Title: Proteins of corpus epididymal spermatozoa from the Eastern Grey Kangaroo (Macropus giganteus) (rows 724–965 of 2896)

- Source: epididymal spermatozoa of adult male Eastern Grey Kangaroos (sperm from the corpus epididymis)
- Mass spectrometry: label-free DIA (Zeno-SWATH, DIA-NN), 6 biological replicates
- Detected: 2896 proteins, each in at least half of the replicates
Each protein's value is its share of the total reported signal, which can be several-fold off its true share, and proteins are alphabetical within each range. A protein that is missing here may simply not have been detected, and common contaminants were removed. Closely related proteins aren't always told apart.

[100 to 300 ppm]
gene,protein,organism
A0A4X2K4P6,Outer mitochondrial membrane lipid metabolism regulator OPA3,Vombatus ursinus
A0A4X2M7W6,NADH dehydrogenase [ubiquinone] 1 alpha subcomplex subunit 7,Vombatus ursinus
ABCA3,ATP binding cassette subfamily A member 3,Vombatus ursinus
ACAD8,"Isobutyryl-CoA dehydrogenase, mitochondrial",Vombatus ursinus
ACADSB,"Short/branched chain specific acyl-CoA dehydrogenase, mitochondrial",Vombatus ursinus
ACAT2,"Acetyl-CoA acetyltransferase, cytosolic",Phascolarctos cinereus
ACO1,Cytoplasmic aconitate hydratase,Vombatus ursinus
ACSBG1,Long-chain-fatty-acid--CoA ligase ACSBG1,Phascolarctos cinereus
ACTA1,"Actin, alpha skeletal muscle",Phascolarctos cinereus
ACTR2,Actin-related protein 2,Phascolarctos cinereus
ACTR3,Actin related protein 3,Vombatus ursinus
AGPAT5,1-acylglycerol-3-phosphate O-acyltransferase 5,Vombatus ursinus
AHCYL1,Adenosylhomocysteinase,Phascolarctos cinereus
AIFM1,"Apoptosis-inducing factor 1, mitochondrial",Phascolarctos cinereus
AKR1A1,Aldo-keto reductase family 1 member A1,Vombatus ursinus
ALCAM,CD166 antigen,Phascolarctos cinereus
ANP32A,Acidic leucine-rich nuclear phosphoprotein 32 family member,Phascolarctos cinereus
ANXA5,Annexin,Vombatus ursinus
AP1B1,Adaptor related protein complex 1 subunit beta 1,Vombatus ursinus
APOA1,Apolipoprotein A-I,Phascolarctos cinereus
ARL1,ADP-ribosylation factor-like protein 1,Phascolarctos cinereus
ARL3,ADP-ribosylation factor-like protein 3,Vombatus ursinus
ARPC1A,Actin-related protein 2/3 complex subunit,Phascolarctos cinereus
ARPC2,Arp2/3 complex 34 kDa subunit,Vombatus ursinus
ATP2B4,Plasma membrane calcium-transporting ATPase 1,Phascolarctos cinereus
ATP6V0A1,V-type proton ATPase subunit a,Vombatus ursinus
ATP6V0D1,V-type proton ATPase subunit,Vombatus ursinus
BAG6,Large proline-rich protein BAG6,Phascolarctos cinereus
BLMH,Bleomycin hydrolase,Phascolarctos cinereus
BLVRB,Biliverdin reductase B,Vombatus ursinus
C1QBP,"Complement component 1 Q subcomponent-binding protein, mitochondrial",Vombatus ursinus
C2CD6,Amyotrophic lateral sclerosis 2 chromosomal region candidate gene 11 protein isoform X1,Phascolarctos cinereus
CAPNS1,Calpain small subunit 1 isoform X1,Phascolarctos cinereus
CCDC81,Coiled-coil domain containing 81,Vombatus ursinus
CCT8L2,T-complex protein 1 subunit theta-like 2,Phascolarctos cinereus
CD47,Leukocyte surface antigen CD47,Vombatus ursinus
CFAP161,Cilia and flagella associated protein 161,Vombatus ursinus
CIMAP1B,Ciliary microtubule associated protein 1B,Vombatus ursinus
CKB,Creatine kinase B-type,Vombatus ursinus
CLDN1,Claudin,Vombatus ursinus
CLN5,Bis(monoacylglycero)phosphate synthase CLN5,Vombatus ursinus
CNPY2,Protein canopy homolog 2,Phascolarctos cinereus
COG6,Conserved oligomeric Golgi complex subunit 6,Phascolarctos cinereus
COPB1,Coatomer subunit beta,Vombatus ursinus
COPS7B,COP9 signalosome subunit 7B,Vombatus ursinus
COPZ1,Coatomer subunit zeta,Phascolarctos cinereus
COTL1,Coactosin-like protein,Vombatus ursinus
CSRP1,Cysteine and glycine-rich protein 1,Phascolarctos cinereus
DAD1,Dolichyl-diphosphooligosaccharide--protein glycosyltransferase subunit DAD1,Phascolarctos cinereus
DCN,Decorin,Phascolarctos cinereus
DCUN1D1,DCN1-like protein,Vombatus ursinus
DDX39A,RNA helicase,Vombatus ursinus
DDX39B,RNA helicase,Vombatus ursinus
DMAC2L,Distal membrane arm assembly component 2 like,Vombatus ursinus
DNAH17,Dynein axonemal heavy chain 17,Vombatus ursinus
DNAJB1,DnaJ homolog subfamily B member 1 isoform X1,Phascolarctos cinereus
DNAL4,Dynein light chain,Vombatus ursinus
DPP4,Dipeptidyl peptidase 4,Vombatus ursinus
DPYSL2,Dihydropyrimidinase-related protein 2,Vombatus ursinus
ECHDC1,Ethylmalonyl-CoA decarboxylase,Phascolarctos cinereus
ECHDC1,Ethylmalonyl-CoA decarboxylase,Vombatus ursinus
EFHC1,EF-hand domain containing 1,Vombatus ursinus
EIF3C,Eukaryotic translation initiation factor 3 subunit C,Vombatus ursinus
EML1,EMAP like 1,Vombatus ursinus
ENKUR,Enkurin isoform X2,Phascolarctos cinereus
ENTPD2,Ectonucleoside triphosphate diphosphohydrolase 2,Vombatus ursinus
EPCAM,Epithelial cell adhesion molecule,Phascolarctos cinereus
EPHX1,Epoxide hydrolase,Phascolarctos cinereus
FAH,Fumarylacetoacetase,Vombatus ursinus
FAM120A,Family with sequence similarity 120 member A,Vombatus ursinus
FAM3C,FAM3 metabolism regulating signaling molecule C,Vombatus ursinus
FECH,Ferrochelatase,Phascolarctos cinereus
FUCA2,Alpha-L-fucosidase,Vombatus ursinus
G6PD,Glucose-6-phosphate 1-dehydrogenase,Phascolarctos cinereus
GAA,Lysosomal alpha-glucosidase,Vombatus ursinus
GCAT,"2-amino-3-ketobutyrate coenzyme A ligase, mitochondrial",Phascolarctos cinereus
GDA,Guanine deaminase,Vombatus ursinus
GK5,Glycerol kinase 5,Vombatus ursinus
GNAQ,Guanine nucleotide-binding protein subunit alpha,Phascolarctos cinereus
GOLM2,Protein GOLM2,Vombatus ursinus
GSR,Glutathione reductase,Phascolarctos cinereus
GYG1,glycogenin glucosyltransferase,Vombatus ursinus
HADHA,"Trifunctional enzyme subunit alpha, mitochondrial",Vombatus ursinus
HDGF,Heparin binding growth factor,Vombatus ursinus
HINT1,Histidine triad nucleotide-binding protein 1,Phascolarctos cinereus
HNRNPAB,Heterogeneous nuclear ribonucleoprotein A/B,Vombatus ursinus
HNRNPL,Heteroous nuclear ribonucleoprotein L,Vombatus ursinus
HNRNPR,Heteroous nuclear ribonucleoprotein R,Vombatus ursinus
HPRT1,Hypoxanthine-guanine phosphoribosyltransferase,Phascolarctos cinereus
HSPA4L,Heat shock 70 kDa protein 4L,Phascolarctos cinereus
HSPH1,Heat shock protein 105 kDa,Phascolarctos cinereus
HTRA2,"Serine protease HTRA2, mitochondrial",Vombatus ursinus
IDH3B,"Isocitrate dehydrogenase [NAD] subunit, mitochondrial",Phascolarctos cinereus
IDO1,"Indoleamine 2,3-dioxygenase 1",Phascolarctos cinereus
INTS3,Integrator complex subunit 3 isoform X1,Phascolarctos cinereus
IPO4,Importin-4,Phascolarctos cinereus
IQGAP2,IQ motif containing GTPase activating protein 2,Vombatus ursinus
IZUMO1,Izumo sperm-egg fusion protein 1 isoform X1,Phascolarctos cinereus
KHSRP,Far upstream element-binding protein 2,Phascolarctos cinereus
KLHL13,Kelch-like protein 13 isoform X1,Phascolarctos cinereus
KPNB1,Importin subunit beta-1,Vombatus ursinus
LCMT1,Leucine carboxyl methyltransferase 1,Vombatus ursinus
LEMD2,LEM domain-containing protein 2,Phascolarctos cinereus
LGALS3,Galectin,Phascolarctos cinereus
LMAN2L,"Lectin, mannose binding 2 like",Vombatus ursinus
LOC110192402,Lysine--tRNA ligase,Phascolarctos cinereus
LOC110192456,RNA helicase,Phascolarctos cinereus
LOC110197440,Retinol dehydrogenase 8-like,Phascolarctos cinereus
LOC110197514,Histone H2A,Phascolarctos cinereus
LOC110198361,Filaggrin-2-like,Phascolarctos cinereus
LOC110198414,Signal transducer and activator of transcription,Phascolarctos cinereus
LOC110199822,cAMP-dependent protein kinase catalytic subunit alpha,Phascolarctos cinereus
LOC110203115,Sodium/potassium-transporting ATPase subunit alpha,Phascolarctos cinereus
LOC110203692,Prostaglandin-E(2) 9-reductase-like isoform X1,Phascolarctos cinereus
LOC110208039,"NADH dehydrogenase [ubiquinone] 1 beta subcomplex subunit 11, mitochondrial",Phascolarctos cinereus
LOC110208551,Sugar phosphate phosphatase,Phascolarctos cinereus
LOC110212068,Uncharacterized protein LOC110212068 isoform X1,Phascolarctos cinereus
LOC110212727,Inosine-uridine preferring nucleoside hydrolase-like,Phascolarctos cinereus
LOC110213729,Pentraxin fusion protein-like,Phascolarctos cinereus
LOC110216678,26S proteasome non-ATPase regulatory subunit 4,Phascolarctos cinereus
LOC110220192,"NACHT, LRR and PYD domains-containing protein 14-like",Phascolarctos cinereus
LOC110220251,LOW QUALITY PROTEIN: interferon-inducible GTPase 5-like,Phascolarctos cinereus
LOC110222708,Small ribosomal subunit protein uS12,Phascolarctos cinereus
LOC114030003,Synaptojanin-2-binding protein,Vombatus ursinus
LOC114032246,Proline dehydrogenase,Vombatus ursinus
LOC114034326,Cytochrome c oxidase subunit 6C,Vombatus ursinus
LOC114044880,Syntaxin-12,Vombatus ursinus
LOC114047072,peptidylprolyl isomerase,Vombatus ursinus
LOC114052001,ABC transporter domain-containing protein,Vombatus ursinus
LONP1,"Lon protease homolog, mitochondrial",Vombatus ursinus
LRRC59,Leucine-rich repeat-containing protein 59,Vombatus ursinus
LTA4H,Leukotriene A(4) hydrolase,Vombatus ursinus
MAN1A1,"alpha-1,2-Mannosidase",Vombatus ursinus
MAN2B1,Alpha-mannosidase,Vombatus ursinus
MANF,Mesencephalic astrocyte derived neurotrophic factor,Vombatus ursinus
MDH2,Malate dehydrogenase,Phascolarctos cinereus
MESD,LRP chaperone MESD,Vombatus ursinus
MS4A5,Membrane-spanning 4-domains subfamily A member 5,Phascolarctos cinereus
MTCH2,Mitochondrial carrier homolog 2,Vombatus ursinus
MTHFD1,"C-1-tetrahydrofolate synthase, cytoplasmic",Phascolarctos cinereus
MTX1,Metaxin,Vombatus ursinus
MYH11,Myosin-11,Vombatus ursinus
MYL12B,Myosin regulatory light chain 12B,Phascolarctos cinereus
NANS,N-acetylneuraminate-9-phosphate synthase,Vombatus ursinus
NAP1L1,Nucleosome assembly protein 1-like 1 isoform X1,Phascolarctos cinereus
NDRG1,Protein NDRG1 isoform X1,Phascolarctos cinereus
NDUFA11,NADH dehydrogenase [ubiquinone] 1 alpha subcomplex subunit 11,Phascolarctos cinereus
NDUFA4,Cytochrome c oxidase subunit NDUFA4,Vombatus ursinus
NDUFA6,NADH dehydrogenase [ubiquinone] 1 alpha subcomplex subunit 6,Phascolarctos cinereus
NDUFB6,NADH dehydrogenase [ubiquinone] 1 beta subcomplex subunit 6,Vombatus ursinus
NDUFS5,NADH dehydrogenase [ubiquinone] iron-sulfur protein 5,Vombatus ursinus
NDUFS6,"NADH dehydrogenase [ubiquinone] iron-sulfur protein 6, mitochondrial",Phascolarctos cinereus
NDUFS8,"NADH dehydrogenase [ubiquinone] iron-sulfur protein 8, mitochondrial",Phascolarctos cinereus
NIPSNAP1,Nipsnap homolog 1,Vombatus ursinus
NIPSNAP2,Protein NipSnap homolog 2 isoform X1,Phascolarctos cinereus
NME5,Nucleoside diphosphate kinase homolog 5,Vombatus ursinus
NME8,Thioredoxin domain-containing protein 3 isoform X1,Phascolarctos cinereus
NSDHL,"Sterol-4-alpha-carboxylate 3-dehydrogenase, decarboxylating",Phascolarctos cinereus
NUDT16,U8 snoRNA-decapping enzyme,Phascolarctos cinereus
OSTC,Oligosaccharyltransferase complex subunit,Phascolarctos cinereus
PCMT1,Protein-L-isoaspartate O-methyltransferase,Phascolarctos cinereus
PCYOX1,Prenylcysteine oxidase 1,Phascolarctos cinereus
PDCD6IP,Programmed cell death 6-interacting protein,Phascolarctos cinereus
PFDN2,Prefoldin subunit 2,Vombatus ursinus
PGAM2,Phosphoglycerate mutase,Vombatus ursinus
PGM2,Phosphoglucomutase-2,Phascolarctos cinereus
PGP,Glycerol-3-phosphate phosphatase,Vombatus ursinus
PGRMC2,Membrane-associated progesterone receptor component 2,Phascolarctos cinereus
PM20D2,Xaa-Arg dipeptidase,Phascolarctos cinereus
PMM2,Phosphomannomutase,Vombatus ursinus
PNPLA8,Patatin like phospholipase domain containing 8,Vombatus ursinus
PPME1,Protein phosphatase methylesterase 1,Vombatus ursinus
PPP1CB,Serine/threonine-protein phosphatase,Vombatus ursinus
PPP2CA,Serine/threonine-protein phosphatase,Vombatus ursinus
PPP3CC,Serine/threonine-protein phosphatase,Phascolarctos cinereus
PRDX2,Peroxiredoxin-2,Vombatus ursinus
PSAP,Prosaposin,Vombatus ursinus
PSMB2,Proteasome subunit beta,Phascolarctos cinereus
PSMC2,26S proteasome regulatory subunit 7,Vombatus ursinus
PSMC3,26S proteasome regulatory subunit 6A,Phascolarctos cinereus
PSMC4,26S proteasome regulatory subunit 6B,Vombatus ursinus
PSMC6,26S proteasome regulatory subunit 10B,Vombatus ursinus
PSMD1,26S proteasome non-ATPase regulatory subunit 1,Phascolarctos cinereus
PSMD11,26S proteasome non-ATPase regulatory subunit 11,Phascolarctos cinereus
PSMD14,26S proteasome non-ATPase regulatory subunit 14,Vombatus ursinus
PSMD2,26S proteasome non-ATPase regulatory subunit 2,Vombatus ursinus
PTPA,Serine/threonine-protein phosphatase 2A activator,Phascolarctos cinereus
PTPN6,protein-tyrosine-phosphatase,Vombatus ursinus
PTTG1IP,PTTG1 interacting protein,Vombatus ursinus
PYGB,"Alpha-1,4 glucan phosphorylase",Vombatus ursinus
RAB1B,small monomeric GTPase,Vombatus ursinus
RAB5C,small monomeric GTPase,Vombatus ursinus
RAD23B,UV excision repair protein RAD23,Vombatus ursinus
RAP1A,small monomeric GTPase,Vombatus ursinus
RENBP,N-acylglucosamine 2-epimerase,Phascolarctos cinereus
RNH1,Ribonuclease inhibitor,Phascolarctos cinereus
RPL22,Large ribosomal subunit protein eL22,Phascolarctos cinereus
RPL23,Large ribosomal subunit protein uL14,Vombatus ursinus
RPL30,Large ribosomal subunit protein eL30,Phascolarctos cinereus
RPL35,Large ribosomal subunit protein uL29,Phascolarctos cinereus
RPS19,Small ribosomal subunit protein eS19,Phascolarctos cinereus
RPS27L,40S ribosomal protein S27,Phascolarctos cinereus
RPS28,Small ribosomal subunit protein eS28,Phascolarctos cinereus
RPS29,Small ribosomal subunit protein uS14,Phascolarctos cinereus
RPS5,Small ribosomal subunit protein uS7,Vombatus ursinus
RSPH3,Radial spoke head protein 3 homolog isoform X1,Phascolarctos cinereus
RSPH6A,Radial spoke head protein 6 homolog A isoform X1,Phascolarctos cinereus
RTCB,RNA-splicing ligase RtcB homolog,Vombatus ursinus
RTN4,Reticulon,Phascolarctos cinereus
S100A10,Protein S100-A10,Phascolarctos cinereus
SACM1L,Phosphatidylinositol-3-phosphatase SAC1,Vombatus ursinus
SAMM50,Sorting and assembly machinery component 50 homolog,Vombatus ursinus
SEC22B,Vesicle-trafficking protein SEC22b,Vombatus ursinus
SEC31A,Protein transport protein Sec31A,Vombatus ursinus
SELENBP1,Methanethiol oxidase,Phascolarctos cinereus
SEPTIN8,Septin,Vombatus ursinus
SET,SET nuclear proto-onco,Vombatus ursinus
SFXN1,Sidoreflexin,Vombatus ursinus
SGTA,Small glutamine-rich tetratricopeptide repeat-containing protein alpha,Phascolarctos cinereus
SH3GLB1,Endophilin-B1,Vombatus ursinus
SHMT2,Serine hydroxymethyltransferase,Vombatus ursinus
SKP1,S-phase kinase-associated protein 1,Vombatus ursinus
SLC25A20,Mitochondrial carnitine/acylcarnitine carrier protein,Phascolarctos cinereus
SLC25A3,Solute carrier family 25 member 3,Vombatus ursinus
SLC35B2,Adenosine 3'-phospho 5'-phosphosulfate transporter 1,Vombatus ursinus
SND1,Staphylococcal nuclease domain-containing protein,Phascolarctos cinereus
SPACA9,Sperm acrosome associated 9,Vombatus ursinus
SPAG6,Sperm-associated antigen 6,Vombatus ursinus
ST6GAL1,"Beta-galactoside alpha-2,6-sialyltransferase 1",Vombatus ursinus
SYVN1,E3 ubiquitin-protein ligase synoviolin,Vombatus ursinus
TALDO1,Transaldolase,Phascolarctos cinereus
TM9SF3,Transmembrane 9 superfamily member,Vombatus ursinus
TMEM33,Transmembrane protein 33,Vombatus ursinus
TSTA3,GDP-L-fucose synthase,Phascolarctos cinereus
TUFM,Elongation factor Tu,Phascolarctos cinereus
USO1,General vesicular transport factor p115,Vombatus ursinus
USP5,Ubiquitin carboxyl-terminal hydrolase,Phascolarctos cinereus
USP7,Ubiquitin carboxyl-terminal hydrolase 7,Vombatus ursinus
VIM,Vimentin,Phascolarctos cinereus
VKORC1,vitamin-K-epoxide reductase (warfarin-sensitive),Phascolarctos cinereus
WFS1,Wolframin,Vombatus ursinus
XPO1,Exportin-1,Vombatus ursinus